Title: Serinc5 Serine incorporator 5, Mus musculus

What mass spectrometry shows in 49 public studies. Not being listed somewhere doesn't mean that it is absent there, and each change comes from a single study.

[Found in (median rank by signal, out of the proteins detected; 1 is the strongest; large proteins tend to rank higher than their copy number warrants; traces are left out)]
MII oocytes: no. 1500 of 5200 (2 studies, 1100 to 1900)
late 1-cell embryo: no. 1500 of 5200 (2 studies, 1400 to 1700)
sciatic nerve: no. 1900 of 6700 (4 studies, 1700 to 2800)
late 2-cell embryo: no. 1900 of 5200 (2 studies, 1300 to 2500)
dorsal root ganglion: no. 2600 of 8800 (2 studies, 2600 to 2700)
thoracic aorta: no. 2800 of 7900 (1 study)
hippocampus: no. 3100 of 6800 (3 studies, 2700 to 4000)
hypothalamus: no. 3200 of 6800 (2 studies, 2400 to 3900)
brain: no. 3300 of 6900 (6 studies, 1900 to 7200)
striatum: no. 4000 of 8300 (2 studies, 2900 to 5200)
corpus callosum: no. 3300 of 5100 (2 studies, 2700 to 3800)
spinal cord stem cell cultures: no. 3300 of 4900 (1 study)
thalamus: no. 4400 of 8800 (1 study)
cortex: no. 3900 of 6700 (1 study)
testis: no. 4200 of 7200 (1 study)
liver: no. 3900 of 5800 (3 studies, 2600 to 6100)
spleen: no. 4900 of 8300 (2 studies, 4600 to 5100)
small intestine: no. 4700 of 6900 (1 study)
lung: no. 5500 of 8800 (2 studies, 5100 to 5900)
cerebral cortex: no. 5200 of 7600 (2 studies, 4600 to 5800)
glomeruli: no. 6000 of 9700 (1 study)
colon: no. 6100 of 8800 (1 study)
kidney glomerulus: no. 6000 of 8800 (1 study)

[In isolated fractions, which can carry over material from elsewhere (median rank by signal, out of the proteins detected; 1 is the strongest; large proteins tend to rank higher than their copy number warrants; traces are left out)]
brain, myelin: no. 300 of 1600 (1 study)

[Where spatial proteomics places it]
plasma membrane: liver

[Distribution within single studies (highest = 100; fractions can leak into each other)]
brain 100, liver 36, kidney 26
4-cell embryo 100, 8-cell embryo 81, morula 77, late 2-cell embryo 74, down to blastocyst 38
dorsal spinal cord 100, sciatic nerve 75, dorsal root ganglion 57, paw skin 16
fractions of 4T1 cells: small extracellular vesicles 100, motile vesicles 5, 2800 g pellet 3, large extracellular vesicles 3, down to blebbisomes 2

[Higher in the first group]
4 weeks vs 1 week of age — brain of C57BL/6J mice — 4x (n=9)
Rbm20 R636Q knock-in vs wild type — NP-40 soluble fraction of left ventricles of 14-17 week old mice — 1.7x (n=6)
Slc6a6 (TauT) knockout vs wild type — Lin-negative leukemia stem cells sorted from spleens of leukemic mice — 1.7x (n=5)
postnatal day 21 vs day 15 — oocytes isolated from mouse ovaries — 2.7x (n=6)

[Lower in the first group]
leukemia with homozygous mutant IL7R vs control pro/pre-B cells — sorted CD45-intermediate B220-intermediate IgM-negative pro- and pre-B cell precursors from bone marrow of mice — quantified only in control pro/pre-B (n=3)
wild-type C. rodentium-attached cells (6 dpi) vs uninfected — EpCAM+ colonic epithelial cells sorted from distal colon of C57BL/6 mice — 1.9x (n=3)
CRM12 C. rodentium-attached cells (6 dpi) vs uninfected — EpCAM+ colonic epithelial cells sorted from distal colon of C57BL/6 mice — 2x (n=3)
oxaliplatin (50 uM, 48 h) vs vehicle — cultured dorsal root ganglion explants of adult wild-type mice — 1.6x (n=4)
zona pellucida removed vs with zona pellucida — metaphase II oocytes of mice — 3x (n=3)

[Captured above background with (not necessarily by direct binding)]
PSD95-TurboID in stratum oriens vs control TurboID — biotinylated proteins captured from hippocampal CA1 of mice — 2.5x (n=4)

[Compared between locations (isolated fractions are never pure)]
MoVes vs small EVs — extracellular vesicles from mouse 4T1 breast cancer cells — 14x lower (n=3)
dorsal spinal cord vs dorsal root ganglia — Mus musculus — 1.8x higher (n=6)
kidney vs brain — Mus musculus — 3.9x lower (n=2)
liver vs brain — Mus musculus — 2.8x lower (n=2)
exosomes vs parental cell lysate — Mus musculus T-cell blasts — quantified only in CD4 exosomes (n=3)
exosomes vs parental cell lysate — Mus musculus T-cell blasts — quantified only in CD8 exosomes (n=3)

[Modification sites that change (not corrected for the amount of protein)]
S344 phosphorylation (Q8BHJ6): pilocarpine-induced status epilepticus vs mock treatment, both 4 h after, diazepam given to both — hippocampus of adult male C57BL/6N mice — 1.4x lower (n=4)
Y346 phosphotyrosine (Q8BHJ6): Fgfr2 lacking exon 18 vs full-length Fgfr2 — mouse NMuMG mammary epithelial cells stably expressing the indicated construct — 1.9x lower (n=3)